== Chlamydomonas reinhardtii flagellar extract proteins captured by the IFT172 C-terminal fragment compared with a TEV protease control ==

IFT172 is the largest subunit of the intraflagellar transport (IFT) machinery, which carries cargo along cilia and flagella. Its N-terminal domains attach it to the IFT-B complex, while its C-terminal region, which contains a U-box-like domain, has a less clear role. A recombinant His-tagged IFT172 fragment (residues 968 to the C-terminus) was immobilized on beads and incubated with the detergent-soluble, axoneme-depleted fraction of isolated Chlamydomonas flagella. His-tagged TEV protease on the same beads served as the background control.

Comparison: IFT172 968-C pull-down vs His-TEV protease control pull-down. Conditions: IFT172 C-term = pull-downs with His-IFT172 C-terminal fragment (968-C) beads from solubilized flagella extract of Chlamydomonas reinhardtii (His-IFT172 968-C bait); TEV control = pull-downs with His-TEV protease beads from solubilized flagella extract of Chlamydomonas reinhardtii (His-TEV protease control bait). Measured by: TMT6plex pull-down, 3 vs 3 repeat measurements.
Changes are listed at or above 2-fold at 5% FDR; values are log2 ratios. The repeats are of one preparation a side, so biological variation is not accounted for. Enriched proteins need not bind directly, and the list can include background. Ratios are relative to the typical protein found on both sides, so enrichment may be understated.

Of 187 proteins compared, 12 were enriched.

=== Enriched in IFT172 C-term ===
gene	accession	name	log2_fold_change
CHLRE_16g652400v5	A0A2K3CSY2	EF-hand domain-containing protein	+6.8
CHLRE_17g707800v5	A0A2K3CPE6	Protein kinase domain-containing protein	+1.9
CHLRE_08g362100v5	A0A2K3DGM5	PAS domain-containing protein	+1.9
CHLRE_06g268800v5	A0A2K3DN83	Uncharacterized protein	+1.4
CHLRE_08g362650v5	A0A2K3DGM1	WD_REPEATS_REGION domain-containing protein	+1.4
ERF1	Q8VZZ5	Eukaryotic release factor 1	+1.4
CHLRE_13g602300v5	A0A2K3D1B4	SAM_MT_RSMB_NOP domain-containing protein	+1.4
IFT144	A9XPA7	Intraflagellar transport protein 144	+1.3
CHLRE_10g432450v5	A0A2K3D9Y6	ANK_REP_REGION domain-containing protein	+1.2
CHLRE_02g145100v5	A0A2K3E3U6	Calcium-transporting ATPase	+1.1
CHLRE_06g293900v5	A0A2K3DQG3	UBX domain-containing protein	+1.1
CHLRE_06g302250v5	A0A2K3DR52	Uncharacterized protein	+1.0

IFT144, a subunit of the IFT-A complex, is among the enriched proteins, in line with the C-terminal region of IFT172 bridging IFT-A and IFT-B. A UBX domain-containing protein is also enriched; such proteins commonly work in ubiquitin-related processes. This is an in vitro pull-down from a flagellar extract with a bait fragment that lacks the IFT-B-binding domains, so enriched proteins may bind indirectly and IFT-B subunits would not be expected. The three replicates per condition are technical repeats, not independent biological samples.